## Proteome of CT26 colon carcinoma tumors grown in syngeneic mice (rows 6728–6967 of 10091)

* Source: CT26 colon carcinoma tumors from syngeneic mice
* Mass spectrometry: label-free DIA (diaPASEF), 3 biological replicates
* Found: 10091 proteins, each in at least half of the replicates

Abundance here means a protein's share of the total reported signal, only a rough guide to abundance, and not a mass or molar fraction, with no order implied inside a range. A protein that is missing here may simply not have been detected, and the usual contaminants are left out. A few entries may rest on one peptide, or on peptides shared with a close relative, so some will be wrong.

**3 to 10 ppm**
Gene,Name
Abcc5,ATP-binding cassette sub-family C member 5
Abcg2,Broad substrate specificity ATP-binding cassette transporter ABCG2
Abhd4,(Lyso)-N-acylphosphatidylethanolamine lipase
Abhd5,1-acylglycerol-3-phosphate O-acyltransferase ABHD5
Abl1,Tyrosine-protein kinase ABL1
Ambra1,Activating molecule in BECN1-regulated autophagy protein 1
Angptl6,Angiopoietin-related protein 6
Ankrd54,Ankyrin repeat domain-containing protein 54
Antxr1,Anthrax toxin receptor 1
Ap5b1,AP-5 complex subunit beta-1
Arf2,ADP-ribosylation factor 2
Asah2,Neutral ceramidase
Asb6,Ankyrin repeat and SOCS box protein 6
Atxn1l,Ataxin-1-like
B3GNT2,"N-acetyllactosaminide beta-1,3-N-acetylglucosaminyltransferase 2"
Baz2b,Bromodomain adjacent to zinc finger domain protein 2B
Bbs7,BBSome complex member BBS7
Bclaf3,BCLAF1 and THRAP3 family member 3
Blm,RecQ-like DNA helicase BLM
Bnip3l,BCL2/adenovirus E1B 19 kDa protein-interacting protein 3-like
Borcs7,BLOC-1-related complex subunit 7
Brca1,Breast cancer type 1 susceptibility protein homolog
Brf1,Transcription factor IIIB 90 kDa subunit
Bud13,BUD13 homolog
Bud23,18S rRNA (guanine-N(7))-methyltransferase
Cacnb2,Voltage-dependent L-type calcium channel subunit beta-2
Capn7,Calpain-7
Ccl8,C-C motif chemokine 8
Ccr5,C-C chemokine receptor type 5
Cenpq,Centromere protein Q
Cfap36,Cilia- and flagella-associated protein 36
Cfd,Complement factor D
Chac2,Putative glutathione-specific gamma-glutamylcyclotransferase 2
Clk1,Dual specificity protein kinase CLK1
Clstn1,Calsyntenin-1
Cpb2,Carboxypeptidase B2
Cpn1,Carboxypeptidase N catalytic chain
Creld1,Protein disulfide isomerase Creld1
Crtc1,CREB-regulated transcription coactivator 1
Cry1,Cryptochrome-1
Csf2ra,Granulocyte-macrophage colony-stimulating factor receptor subunit alpha
Csnk1g2,Casein kinase I isoform gamma-2
Cspg4,Chondroitin sulfate proteoglycan 4
Cyp2e1,Cytochrome P450 2E1
Daxx,Death domain-associated protein 6
Dcun1d2,DCN1-like protein 2
Ddx55,ATP-dependent RNA helicase DDX55
Deup1,Deuterosome assembly protein 1
Dhx32,Putative pre-mRNA-splicing factor ATP-dependent RNA helicase DHX32
Dicer1,Endoribonuclease Dicer
Dnase2,Deoxyribonuclease-2-alpha
Dsg2,Desmoglein-2
Eaf1,ELL-associated factor 1
Ecd,Protein ecdysoneless homolog
Eeig2,EEIG family member 2
Egln3,Prolyl hydroxylase EGLN3
Eif2ak3,Eukaryotic translation initiation factor 2-alpha kinase 3
Elovl1,Very long chain fatty acid elongase 1
Entpd3,Ectonucleoside triphosphate diphosphohydrolase 3
Esm1,Endothelial cell-specific molecule 1
Espl1,Separin
Esrp2,Epithelial splicing regulatory protein 2
Fam210b,"Protein FAM210B, mitochondrial"
Fam83e,Protein FAM83E
Fcsk,L-fucose kinase
Fem1b,Protein fem-1 homolog B
Fosl1,Fos-related antigen 1
Fras1,Extracellular matrix organizing protein FRAS1
Gab2,GRB2-associated-binding protein 2
Galnt12,Polypeptide N-acetylgalactosaminyltransferase 12
Galt,Galactose-1-phosphate uridylyltransferase
Gcnt4,"Beta-1,3-galactosyl-O-glycosyl-glycoprotein beta-1,6-N-acetylglucosaminyltransferase 4"
Gga2,ADP-ribosylation factor-binding protein GGA2
Ggact,Gamma-glutamylaminecyclotransferase
Gid4,Glucose-induced degradation protein 4 homolog
Gpr180,Integral membrane protein GPR180
Gpr84,G-protein coupled receptor 84
Gpsm2,G-protein-signaling modulator 2
Gpx7,Glutathione peroxidase 7
Gstm5,Glutathione S-transferase Mu 5
Gtpbp2,GTP-binding protein 2
Gvin1,Interferon-induced very large GTPase 1
H2ax,Histone H2AX
Hdac8,Histone deacetylase 8
Herpud1,Homocysteine-responsive endoplasmic reticulum-resident ubiquitin-like domain member 1 protein
Hjurp,Holliday junction recognition protein
Hmgn2,Non-histone chromosomal protein HMG-17
Hook2,Protein Hook homolog 2
Ifngr1,Interferon gamma receptor 1
Ift27,Intraflagellar transport protein 27 homolog
Ift43,Intraflagellar transport protein 43 homolog
Igsf1,Immunoglobulin superfamily member 1
Il10rb,Interleukin-10 receptor subunit beta
Il2rg,Cytokine receptor common subunit gamma
Ing1,Inhibitor of growth protein 1
Inmt,Indolethylamine N-methyltransferase
Inpp4a,Inositol polyphosphate-4-phosphatase type I A
Iqce,IQ domain-containing protein E
Irf9,Interferon regulatory factor 9
Isoc2a,Isochorismatase domain-containing protein 2A
Itga9,Integrin alpha-9
Itgax,Integrin alpha-X
Jmjd1c,Probable JmjC domain-containing histone demethylation protein 2C
Jup,Junction plakoglobin
Kbtbd11,Kelch repeat and BTB domain-containing protein 11
Kif13a,Kinesin-like protein KIF13A
Klf12,Krueppel-like factor 12
Klhl42,Kelch-like protein 42
Knstrn,Small kinetochore-associated protein
Lcat,Phosphatidylcholine-sterol acyltransferase
Lig4,DNA ligase 4
Lipt2,"Octanoyl-[acyl-carrier-protein]:protein N-octanoyltransferase LIPT2, mitochondrial"
Lpin1,Phosphatidate phosphatase LPIN1
Lrig1,Leucine-rich repeats and immunoglobulin-like domains protein 1
Mapk8,Mitogen-activated protein kinase 8
Mast2,Microtubule-associated serine/threonine-protein kinase 2
Matcap2,Putative tyrosine carboxypeptidase MATCAP2
Mb21d2,Nucleotidyltransferase MB21D2
Mcoln1,Mucolipin-1
Med6,Mediator of RNA polymerase II transcription subunit 6
Micall1,MICAL-like protein 1
Mms22l,Protein MMS22-like
Mras,Ras-related protein M-Ras
Mrfap1,MORF4 family-associated protein 1
Mtrr,Methionine synthase reductase
Myo1d,Unconventional myosin-Id
Naa38,"N-alpha-acetyltransferase 38, NatC auxiliary subunit"
Nabp1,SOSS complex subunit B2
Naip2,Baculoviral IAP repeat-containing protein 1b
Nckipsd,NCK-interacting protein with SH3 domain
Ncoa6,Nuclear receptor coactivator 6
Nfkbia,NF-kappa-B inhibitor alpha
Nkiras2,NF-kappa-B inhibitor-interacting Ras-like protein 2
Nlrp10,"NACHT, LRR and PYD domains-containing protein 10"
Nprl3,GATOR1 complex protein NPRL3
Nptxr,Neuronal pentraxin receptor
Nrbf2,Nuclear receptor-binding factor 2
Nxt1,NTF2-related export protein 1
Oard1,ADP-ribose glycohydrolase OARD1
Orai1,Calcium release-activated calcium channel protein 1
Orc1,Origin recognition complex subunit 1
P01638,Ig kappa chain V-V region L6
P01741,Ig heavy chain V region
P01801,Ig heavy chain V-III region J606
Pamr1,Inactive serine protease PAMR1
Pbxip1,Pre-B-cell leukemia transcription factor-interacting protein 1
Pde4a,"3',5'-cyclic-AMP phosphodiesterase 4A"
Peds1,Plasmanylethanolamine desaturase 1
Phaf1,Phagosome assembly factor 1
Phf23,PHD finger protein 23
Phlda3,Pleckstrin homology-like domain family A member 3
Pkp4,Plakophilin-4
Plekha1,Pleckstrin homology domain-containing family A member 1
Pnpla7,Patatin-like phospholipase domain-containing protein 7
Polr2m,DNA-directed RNA polymerase II subunit GRINL1A
Pou2f1,"POU domain, class 2, transcription factor 1"
Pphln1,Periphilin-1
Prdm10,PR domain zinc finger protein 10
Prkag2,5'-AMP-activated protein kinase subunit gamma-2
Q3U595,Synaptic plasticity regulator PANTS
Q8R3Y5,Uncharacterized protein C19orf47 homolog
Q9DAY5,UPF0669 protein C6orf120 homolog
Rab3ip,Rab-3A-interacting protein
Rad51c,DNA repair protein RAD51 homolog 3
Rad54l,DNA repair and recombination protein RAD54-like
Rapgef2,Rap guanine nucleotide exchange factor 2
Rasa2,Ras GTPase-activating protein 2
Retreg2,Reticulophagy regulator 2
Rgl2,Ral guanine nucleotide dissociation stimulator-like 2
Riox1,Ribosomal oxygenase 1
Rnf25,E3 ubiquitin-protein ligase RNF25
Rpp21,Ribonuclease P protein subunit p21
Rpusd2,Pseudouridylate synthase RPUSD2
Sarg,Specifically androgen-regulated gene protein
Sash3,SAM and SH3 domain-containing protein 3
Sav1,Protein salvador homolog 1
Scrn2,Secernin-2
Scrn3,Secernin-3
Scyl3,Protein-associating with the carboxyl-terminal domain of ezrin
Sh2b2,SH2B adapter protein 2
Shld1,Shieldin complex subunit 1
Sirt6,NAD-dependent protein deacylase sirtuin-6
Six4,Homeobox protein SIX4
Slc19a1,Reduced folate transporter
Slc22a4,Solute carrier family 22 member 4
Slc25a15,Mitochondrial ornithine transporter 1
Slc25a32,Solute carrier family 25 member 32
Slc2a9,"Solute carrier family 2, facilitated glucose transporter member 9"
Slc30a3,Probable proton-coupled zinc antiporter SLC30A3
Slc5a6,Sodium-dependent multivitamin transporter
Smad5,Mothers against decapentaplegic homolog 5
Smim7,Small integral membrane protein 7
Snx25,Sorting nexin-25
Spidr,DNA repair-scaffolding protein
Srebf2,Sterol regulatory element-binding protein 2
Ssbp3,Single-stranded DNA-binding protein 3
Strada,STE20-related kinase adapter protein alpha
Tbc1d24,TBC1 domain family member 24
Tdp2,Tyrosyl-DNA phosphodiesterase 2
Terf2ip,Telomeric repeat-binding factor 2-interacting protein 1
Tgfbrap1,Transforming growth factor-beta receptor-associated protein 1
Tle5,TLE family member 5
Tlk2,Serine/threonine-protein kinase tousled-like 2
Tlr3,Toll-like receptor 3
Tmem101,Transmembrane protein 101
Tmem242,Transmembrane protein 242
Tmem260,Protein O-mannosyl-transferase TMEM260
Tmem53,Transmembrane protein 53
Tnnc2,"Troponin C, skeletal muscle"
Traf6,TNF receptor-associated factor 6
Trappc10,Trafficking protein particle complex subunit 10
Trim27,Zinc finger protein RFP
Trim41,E3 ubiquitin-protein ligase TRIM41
Trpm7,Transient receptor potential cation channel subfamily M member 7
Tsen54,tRNA-splicing endonuclease subunit Sen54
Tsku,Tsukushi
Ttc39c,Tetratricopeptide repeat protein 39C
Ttf1,Transcription termination factor 1
Tubb2b,Tubulin beta-2B chain
Tubgcp5,Gamma-tubulin complex component 5
Tyw5,tRNA wybutosine-synthesizing protein 5
Ung,Uracil-DNA glycosylase
Usp38,Ubiquitin carboxyl-terminal hydrolase 38
Usp53,Ubiquitin carboxyl-terminal hydrolase 53
Wdfy3,WD repeat and FYVE domain-containing protein 3
Wdr62,WD repeat-containing protein 62
Wdr76,WD repeat-containing protein 76
Xkr6,XK-related protein 6
Xpr1,Solute carrier family 53 member 1
Yipf2,Protein YIPF2
Zbed3,Zinc finger BED domain-containing protein 3
Zcchc10,Zinc finger CCHC domain-containing protein 10
Zcchc4,rRNA N(6)-adenosine-methyltransferase ZCCHC4
Zfp292,Zinc finger protein 292
Zhx1,Zinc fingers and homeoboxes protein 1
Zmynd11,Zinc finger MYND domain-containing protein 11
Znf148,Zinc finger protein 148
Znf280c,Zinc finger protein 280C
Znf830,Zinc finger protein 830
Zrsr2,U2 small nuclear ribonucleoprotein auxiliary factor 35 kDa subunit-related protein 2